smarcc2 – SWI/SNF complex subunit SMARCC2 in Danio rerio [A0A8M9Q5E9]

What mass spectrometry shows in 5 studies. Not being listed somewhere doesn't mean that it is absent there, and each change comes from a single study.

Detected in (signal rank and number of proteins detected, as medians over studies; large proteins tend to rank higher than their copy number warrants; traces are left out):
• embryo; no. 2400 of 7700 (1 study)
• larva; no. 2200 of 6000 (1 study)
• larval trunk; no. 2600 of 5700 (1 study)
• atrium; no. 3700 of 5300 (1 study)
• PAC2 cells; no. 4200 of 6400 (1 study)